== Sus scrofa NOL9 – Nucleolar protein 9 ==

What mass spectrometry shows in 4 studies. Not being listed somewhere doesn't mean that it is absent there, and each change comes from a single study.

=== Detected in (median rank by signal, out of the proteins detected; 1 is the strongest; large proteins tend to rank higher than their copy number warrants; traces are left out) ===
* granulosa cells [rank 1900 of 3700 (2 studies, 900 to 2900)]
* pancreatic ductal organoids [rank 3200 of 8300 (1 study)]
* anterior pituitary cells [rank 3200 of 6400 (1 study)]